**Macaca fascicularis FBXL16, F-box and leucine rich repeat protein 16**

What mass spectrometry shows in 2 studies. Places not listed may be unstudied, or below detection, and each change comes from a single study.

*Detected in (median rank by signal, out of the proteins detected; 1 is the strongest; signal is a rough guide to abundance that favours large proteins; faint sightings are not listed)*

cerebral cortex — rank 1600 of 5300 (1 study)
spinal cord — rank 3400 of 5200 (1 study)

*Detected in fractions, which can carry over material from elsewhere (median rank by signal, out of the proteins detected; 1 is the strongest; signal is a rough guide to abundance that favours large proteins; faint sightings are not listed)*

cerebral cortex, synaptosomes — rank 1900 of 7900 (1 study)